## CHAMP1 Chromosome alignment-maintaining phosphoprotein 1 in Homo sapiens (entries 1 to 243 of 975)

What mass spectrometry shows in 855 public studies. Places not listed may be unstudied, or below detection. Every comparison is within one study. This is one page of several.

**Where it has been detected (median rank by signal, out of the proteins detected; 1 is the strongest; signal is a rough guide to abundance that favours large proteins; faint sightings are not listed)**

- D283 Med cells [no. 200 of 9600 (1 study)]
- iPSC-derived retinal pigment epithelium [no. 260 of 7600 (1 study)]
- iPSC-derived neural cells [no. 400 of 8300 (1 study)]
- iPSC-derived neuronal cells [no. 420 of 7600 (1 study)]
- embryoid bodies [no. 440 of 7200 (1 study)]
- K029A cells [no. 560 of 6600 (1 study)]
- MEL202 R625G-DEG cells [no. 710 of 7900 (1 study)]
- NB1 cells [no. 750 of 8300 (2 studies, 280 to 1200)]
- mammary xenograft tumor (Homo sapiens with Mus musculus) [no. 770 of 8100 (1 study)]
- NALM-6 cells [no. 780 of 8100 (1 study)]
- 143B cells [no. 600 of 4500 (1 study)]
- Flp-In 293 cells [no. 800 of 7700 (1 study)]
- Hep3B2.1-7 cells [no. 770 of 6600 (1 study)]
- MCF7 and T47D cells [no. 820 of 7400 (1 study)]
- NCI-H660 cells [no. 960 of 9500 (1 study)]
- renal proximal tubular epithelial cells (Homo sapiens with BK polyomavirus) [no. 880 of 7500 (1 study)]
- NCI-H1568 cells [no. 870 of 7200 (1 study)]
- JJN-3 cells [no. 950 of 8400 (1 study)]
- renal proximal tubular epithelial cells [no. 900 of 7500 (1 study)]
- fibroblasts (Homo sapiens with Murine respirovirus) [no. 910 of 7300 (1 study)]
- MDA-MB-231-LM2 cells [no. 820 of 5600 (1 study)]
- tumor [no. 870 of 6200 (1 study)]
- NCI-H929 cells [no. 1000 of 8500 (1 study)]
- TEX cells [no. 920 of 6800 (1 study)]
- HL-60 cells [no. 870 of 5700 (3 studies, 700 to 2300)]
- TIG-3 cells [no. 970 of 6700 (1 study)]
- SH-SY5Y cells [no. 1000 of 7500 (13 studies, middle half 810 to 1400)]
- mesangial cells [no. 1000 of 6800 (1 study)]
- RPTEC/TERT1 cells [no. 770 of 4000 (1 study)]
- Huh7 cells (Homo sapiens with MERS coronavirus) [no. 1000 of 6900 (1 study)]
- HMy2.C1R cells [no. 1100 of 7700 (1 study)]
- ovarian clear cell carcinoma cells [no. 960 of 6100 (1 study)]
- iPSC-derived cardiac cells [no. 1000 of 6800 (1 study)]
- Flp-In T-REx 293 cells [no. 1100 of 8300 (1 study)]
- neurons [no. 950 of 5800 (1 study)]
- MOLT-4 cells [no. 950 of 5600 (2 studies, 750 to 1100)]
- cancer cell lines [no. 1100 of 6900 (2 studies, 650 to 1500)]
- THP-1 macrophages (Homo sapiens with Vaccinia virus) [no. 1100 of 7200 (1 study)]
- hESC-derived organoids [no. 1100 of 7200 (1 study)]
- giant cell tumor of bone cells [no. 1100 of 7000 (1 study)]
- RS4;11 cells [no. 1000 of 5800 (1 study)]
- double-positive cells [no. 1000 of 5800 (1 study)]
- 1BR3-hTERT cells [no. 1200 of 7400 (1 study)]
- SNU-C5 cells (Homo sapiens with Escherichia coli) [no. 1300 of 9100 (1 study)]
- SNU-C5 cells [no. 1200 of 8000 (1 study)]
- SIG-M5 cells [no. 1100 of 5800 (1 study)]
- A549-hACE2 cells [no. 1100 of 6700 (1 study)]
- A549-hACE2 cells (Homo sapiens with Severe acute respiratory syndrome coronavirus 2) [no. 1200 of 6700 (1 study)]
- osteosarcoma cells [no. 1200 of 7100 (1 study)]
- PL-21 cells [no. 1100 of 5700 (1 study)]
- MM6 cells [no. 1100 of 5900 (1 study)]
- telencephalic organoids [no. 1100 of 5900 (1 study)]
- CD34+ hematopoietic stem/progenitor cells [no. 1200 of 7000 (1 study)]
- neural progenitor cells [no. 1100 of 5700 (5 studies, 400 to 1300)]
- urothelial cells (Homo sapiens with BK polyomavirus) [no. 1300 of 7500 (1 study)]
- A549 cells (Homo sapiens with Simian adenovirus Y25 with Severe acute respiratory syndrome coronavirus 2) [no. 1200 of 6400 (1 study)]
- LM2 cells [no. 1300 of 7400 (1 study)]
- embryonic stem cells [no. 1300 of 7100 (6 studies, 930 to 3300)]
- KBM-7 cells [no. 1300 of 7500 (1 study)]
- urothelial cells [no. 1300 of 7500 (1 study)]
- SET-2 cells [no. 1200 of 5900 (1 study)]
- PLB-985 cells [no. 1200 of 5900 (1 study)]
- HLE-B3 cells [no. 1000 of 4600 (1 study)]
- SK-BR-3 cells [no. 1200 of 5700 (2 studies, 840 to 1500)]
- ML-2 cells [no. 1200 of 5800 (1 study)]
- pluripotent stem cell-derived neurons [no. 990 of 4100 (1 study)]
- RC-K8 cells [no. 1400 of 7800 (1 study)]
- HEL92.1.7 cells [no. 1200 of 5800 (1 study)]
- Mono-Mac-6 cells [no. 1300 of 6000 (1 study)]
- U1 cells (Homo sapiens with Human immunodeficiency virus 1) [no. 1300 of 6400 (1 study)]
- CD4+ T cells [no. 1500 of 7700 (2 studies, 1200 to 1800)]
- HD-MB03 cells [no. 1100 of 4300 (2 studies, 930 to 1300)]
- medulloblastoma [no. 1500 of 7700 (2 studies, 1100 to 1800)]
- SNU-423 cells [no. 1400 of 6600 (1 study)]
- SD-1 cells [no. 1300 of 5700 (1 study)]
- patient-derived glioblastoma cells [no. 1100 of 4100 (1 study)]
- 293T cells (Homo sapiens with Severe acute respiratory syndrome coronavirus 2) [no. 1500 of 7600 (1 study)]
- 293T cells [no. 1500 of 7600 (1 study)]
- SKM-1 cells [no. 1300 of 6000 (1 study)]
- Panc 10.05 cells [no. 1300 of 5500 (1 study)]
- RPMI-8226 cells [no. 1200 of 4900 (3 studies, 670 to 2300)]
- stem cell-derived cerebral organoids [no. 1300 of 5600 (1 study)]
- Mast97 cells [no. 1600 of 8700 (1 study)]
- Merkel cell carcinoma xenograft tumor (Homo sapiens with Mus musculus) [no. 1800 of 11000 (1 study)]
- colorectal cancer organoids [no. 1400 of 6300 (2 studies, 1200 to 1600)]
- T-ALL cells [no. 1200 of 4800 (2 studies, 1100 to 1400)]
- T2 cells [no. 1200 of 4700 (1 study)]
- pluripotent stem cells [no. 1300 of 5600 (1 study)]
- OCI-Ly1 cells [no. 1600 of 7900 (1 study)]
- neural stem cells [no. 1600 of 8400 (2 studies, 1600 to 1700)]
- UT-7 cells [no. 1400 of 5900 (1 study)]
- cervical squamous cell carcinoma cells [no. 1400 of 6300 (1 study)]
- KCNR cells [no. 1700 of 8700 (1 study)]
- QBI-293 cells [no. 1500 of 7000 (1 study)]
- ME-1 cells [no. 1400 of 5800 (1 study)]
- EOL-1 cells [no. 1400 of 5900 (1 study)]
- SEM cells [no. 1600 of 8100 (1 study)]
- kidney organoids [no. 1100 of 3800 (2 studies, 650 to 1600)]
- U937 cells [no. 1300 of 5400 (6 studies, 820 to 2000)]
- BT-20 cells [no. 1700 of 8100 (1 study)]
- Huh7 cells (Homo sapiens with SARS coronavirus) [no. 1500 of 6500 (1 study)]
- PeTa cells [no. 1100 of 3700 (1 study)]
- mobilized peripheral blood CD34+ cells [no. 1700 of 8300 (1 study)]
- SaOS-2 cells [no. 1400 of 5400 (2 studies, 730 to 2100)]
- cerebral organoids [no. 1400 of 5700 (8 studies, middle half 1200 to 1800)]
- iPSC-derived podocytes [no. 1100 of 3400 (1 study)]
- fibroblasts [no. 1600 of 7300 (3 studies, 930 to 2000)]
- A2780 cells [no. 1600 of 7300 (3 studies, 1600 to 1900)]
- lymphoma cell lines [no. 1800 of 9100 (1 study)]
- brain organoids (Homo sapiens with Oropouche virus) [no. 1400 of 5200 (1 study)]
- AMO-1 cells [no. 1200 of 3900 (2 studies, 800 to 1600)]
- WaGa cells (Homo sapiens with Merkel cell polyomavirus) [no. 1200 of 4200 (1 study)]
- PANC-1 cells [no. 1700 of 7800 (3 studies, 1600 to 4100)]
- HFFF-TERT fibroblasts (Homo sapiens with Human betaherpesvirus 5) [no. 1600 of 7000 (2 studies, 1500 to 1700)]
- liver spheroids [no. 1500 of 5900 (1 study)]
- SK-N-BE(2) cells (Homo sapiens with Human alphaherpesvirus 3) [no. 1500 of 5600 (1 study)]
- fibroblasts (Homo sapiens with Human betaherpesvirus 5) [no. 1600 of 6900 (1 study)]
- OCI-AML5 cells [no. 1500 of 5900 (1 study)]
- JeKo-1 cells [no. 1500 of 5500 (1 study)]
- foreskin fibroblasts [no. 1700 of 7200 (1 study)]
- KG-1a cells [no. 1500 of 6000 (1 study)]
- 1411H cells [no. 910 of 2100 (1 study)]
- KG-1 cells [no. 1600 of 6000 (1 study)]
- SK-MEL-28 cells [no. 2100 of 11000 (1 study)]
- 1321N1 cells [no. 2100 of 11000 (1 study)]
- A549 cells (Homo sapiens with Human adenovirus C serotype 5) [no. 1500 of 5600 (1 study)]
- OCI-AML3 cells [no. 1300 of 4300 (3 studies, 1200 to 2600)]
- medulloblastoma tumor [no. 1800 of 8300 (1 study)]
- SK-N-SH cells (Homo sapiens with Severe acute respiratory syndrome coronavirus 2) [no. 1400 of 4600 (1 study)]
- pleura [no. 1500 of 5500 (1 study)]
- MOLM-13 cells [no. 1800 of 7600 (2 studies, 1400 to 2200)]
- MAST109 cells [no. 1900 of 8700 (1 study)]
- TT cells [no. 1800 of 8100 (1 study)]
- AsPC-1 cells [no. 1700 of 6700 (1 study)]
- HCT-15 cells [no. 1600 of 5900 (2 studies, 1100 to 2100)]
- bone marrow mesenchymal stem cells [no. 1700 of 7100 (1 study)]
- H9 embryonic stem cells [no. 1400 of 4600 (1 study)]
- neural stem cell spheroids [no. 1100 of 2600 (1 study)]
- LP-1 cells [no. 1900 of 8100 (1 study)]
- peripheral blood mononuclear cells [no. 1600 of 6100 (4 studies, 990 to 3700)]
- LNCaP AI cells [no. 1700 of 6700 (1 study)]
- OCI-AML2 cells [no. 1500 of 5200 (2 studies)]
- cultured breast cell line [no. 1800 of 6900 (1 study)]
- iPSC-derived dopaminergic neurons [no. 2000 of 8800 (1 study)]
- pancreatic cancer cells [no. 1600 of 5900 (2 studies, 230 to 3000)]
- acute myeloid leukemia cells [no. 1400 of 4300 (1 study)]
- OMM2.3 cells [no. 1200 of 3300 (1 study)]
- MKL-1 cells (Homo sapiens with Merkel cell polyomavirus) [no. 1300 of 3900 (1 study)]
- OPM-2 cells [no. 1900 of 8100 (1 study)]
- skin tumor [no. 1700 of 6500 (1 study)]
- amniotic fluid [no. 900 of 1800 (1 study)]
- Huh7 cells (Homo sapiens with Severe acute respiratory syndrome coronavirus 2) [no. 1700 of 5900 (2 studies, 1600 to 1700)]
- KM12L4a cells [no. 1600 of 5600 (1 study)]
- Ewing sarcoma xenograft tumors (Homo sapiens with Mus musculus) [no. 1600 of 5600 (1 study)]
- induced pluripotent stem cells [no. 1900 of 7300 (17 studies, middle half 1400 to 2300)]
- U2OS cells [no. 1700 of 5900 (16 studies, middle half 1100 to 2000)]
- A-498 cells [no. 1900 of 7400 (1 study)]
- HFFF2 cells [no. 1800 of 6700 (1 study)]
- T24 cells [no. 1900 of 7700 (2 studies, 1400 to 2500)]
- Ramos cells [no. 1600 of 5500 (4 studies, 770 to 4600)]
- iPSC-derived myoblasts [no. 1700 of 5700 (1 study)]
- iPSC-derived neurons [no. 1800 of 6800 (6 studies, 1100 to 2700)]
- MV4-11 cells [no. 1800 of 6700 (5 studies, 1400 to 3400)]
- HAP1 cells [no. 1900 of 7100 (11 studies, middle half 1200 to 2500)]
- bone marrow plasma cells [no. 1600 of 4900 (2 studies, 1200 to 2000)]
- OV231 cells [no. 1900 of 7200 (1 study)]
- HEK293 Flp-In cells [no. 2100 of 8400 (1 study)]
- T-REx-293 cells [no. 1900 of 7100 (2 studies, 1800 to 2000)]
- leukemic stem/progenitor cells [no. 2000 of 7800 (1 study)]
- hCMEC/D3 cells [no. 1700 of 5500 (2 studies, 1300 to 2100)]
- induced neurons [no. 1900 of 6700 (4 studies, 400 to 2400)]
- SUM159PT cells [no. 1800 of 6000 (4 studies, 1000 to 2400)]
- prostate cancer organoids [no. 1900 of 7100 (1 study)]
- SW1990 cells [no. 1900 of 7000 (1 study)]
- Burkitt lymphoma tumor [no. 1600 of 4900 (1 study)]
- UM-UC-3 cells [no. 1700 of 5200 (1 study)]
- HFFF-TERT fibroblasts (Homo sapiens with human cytomegalovirus) [no. 1800 of 5800 (1 study)]
- THP-1 cells [no. 1600 of 5000 (16 studies, middle half 1300 to 2000)]
- neuroblastoma cells [no. 1200 of 2700 (2 studies, 910 to 1500)]
- peripheral blood leukocytes [no. 1500 of 4100 (1 study)]
- MelJuSo cells [no. 1700 of 5000 (2 studies, 1600 to 1700)]
- Kasumi-1 cells [no. 1600 of 4500 (3 studies, 1400 to 2000)]
- AML cells [no. 1800 of 5800 (4 studies, 510 to 2800)]
- SK-MEL-147 cells [no. 2100 of 8000 (1 study)]
- HEK293 cells [no. 1900 of 6700 (38 studies, middle half 1600 to 2400)]
- CD4+CCR6+ T cells [no. 1700 of 5000 (1 study)]
- A375 cells [no. 1800 of 6000 (12 studies, middle half 1300 to 1900)]
- PEO1 cells [no. 1900 of 6300 (1 study)]
- spleen [no. 1400 of 3200 (1 study)]
- pancreas [no. 1900 of 6200 (1 study)]
- RD cells [no. 2100 of 7700 (2 studies, 1900 to 2300)]
- diffuse intrinsic pontine glioma cells [no. 1200 of 2600 (1 study)]
- AC16 cells (Homo sapiens with Severe acute respiratory syndrome coronavirus 2) [no. 1600 of 4400 (1 study)]
- choroid plexus organoids [no. 1900 of 6300 (1 study)]
- HEK293T cells [no. 1800 of 5800 (35 studies, middle half 1700 to 2700)]
- 22Rv1 cells [no. 1700 of 5200 (7 studies, 870 to 2200)]
- ERα-CALUX cells [no. 1700 of 4700 (1 study)]
- DKFZ-BT66 cells [no. 1800 of 5700 (1 study)]
- HFFF2 cells (Homo sapiens with Human betaherpesvirus 5) [no. 2000 of 6800 (1 study)]
- lentoid bodies [no. 2300 of 8700 (1 study)]
- B-ALL cells [no. 1000 of 1800 (1 study)]
- HFFF-TERT fibroblasts [no. 2000 of 6900 (2 studies, 1900 to 2200)]
- conventional CD4+ T cells [no. 1300 of 3000 (1 study)]
- LS180 cells [no. 2600 of 11000 (1 study)]
- RH36 cells [no. 1600 of 4300 (1 study)]
- KYSE-270 cells [no. 2200 of 8300 (1 study)]
- HT-1080 cells [no. 1900 of 6200 (4 studies, 1700 to 2500)]
- AML blasts [no. 1900 of 5800 (2 studies, 1600 to 2200)]
- cortical plate [no. 1300 of 2600 (1 study)]
- gastric cancer cell lines [no. 2200 of 7500 (1 study)]
- NT2-D1 cells [no. 1700 of 4800 (1 study)]
- stem cell-derived islets [no. 1700 of 4700 (1 study)]
- SK-N-BE(2) cells [no. 2000 of 6600 (2 studies, 1400 to 2700)]
- DKFZ-BT40 cells [no. 1900 of 5600 (1 study)]
- luminal progenitor cells [no. 1900 of 5800 (1 study)]
- teratoma [no. 1500 of 3400 (1 study)]
- HPAC cells [no. 2000 of 6100 (1 study)]
- HFFF-TERT fibroblasts (Homo sapiens with Vaccinia virus) [no. 2100 of 6900 (2 studies, 1900 to 2300)]
- Ishikawa cells [no. 1900 of 5400 (2 studies, 1000 to 2700)]
- LNCaP cells [no. 2000 of 6100 (6 studies, 1300 to 3300)]
- BT-549 cells [no. 1900 of 5900 (4 studies, 570 to 3000)]
- hTERT RPE-1 cells [no. 2200 of 7800 (2 studies, 1400 to 3100)]
- Huh7 cells [no. 2200 of 7400 (9 studies, middle half 2000 to 2600)]
- naive T cells [no. 1900 of 5400 (1 study)]
- N/TERT-1 keratinocytes [no. 2100 of 6900 (1 study)]
- SW620 cells [no. 2100 of 6500 (5 studies, 1400 to 2200)]
- iPSC-derived astrocytes (Homo sapiens with JC polyomavirus) [no. 2200 of 7600 (1 study)]
- IGROV1 cells [no. 1800 of 5200 (1 study)]
- HT-29 cells [no. 2200 of 7500 (5 studies, 980 to 2900)]
- thymus [no. 1400 of 3100 (1 study)]
- HSMM-C3 cells [no. 1600 of 4100 (1 study)]
- MFM223 and MDA-MB-231 cells [no. 2100 of 6900 (1 study)]
- A431 cells [no. 2300 of 8000 (2 studies, 1700 to 2900)]
- osteoblasts [no. 2200 of 7100 (1 study)]
- OVCAR-3 cells [no. 2400 of 8700 (2 studies, 1900 to 3000)]
- soleus muscle [no. 2000 of 5800 (1 study)]
- LS174T cells [no. 2000 of 6000 (1 study)]
- regulatory T cells [no. 1500 of 3100 (1 study)]
- MDA-MB-468 cells [no. 2100 of 6200 (4 studies, 1100 to 2500)]
- kidney tubular epithelial cells [no. 2500 of 9200 (1 study)]
- BeWo b30 cells [no. 1700 of 4000 (1 study)]
- memory T cells [no. 2000 of 5500 (1 study)]
- MIA PaCa-2 cells [no. 2100 of 6100 (7 studies, 1300 to 3300)]